# Cryptococcus neoformans 2-deoxy-D-gluconate 3-dehydrogenase (CNAG_00126) [J9VD96]

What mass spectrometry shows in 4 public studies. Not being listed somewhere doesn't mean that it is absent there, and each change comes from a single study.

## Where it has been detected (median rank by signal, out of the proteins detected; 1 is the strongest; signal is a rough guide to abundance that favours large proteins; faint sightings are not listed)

• cultured cells: rank 1200 of 2700 (3 studies, 740 to 1700)

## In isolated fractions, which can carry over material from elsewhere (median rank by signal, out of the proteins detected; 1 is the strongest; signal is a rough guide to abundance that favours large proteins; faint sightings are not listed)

• cultured cells, cytoplasm: rank 160 of 820 (1 study)

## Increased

• DMEM at 37°C and 5% CO2 vs YPD at 30°C, wild type, in Cryptococcus neoformans KN99 cells: 2.6-fold (n=4)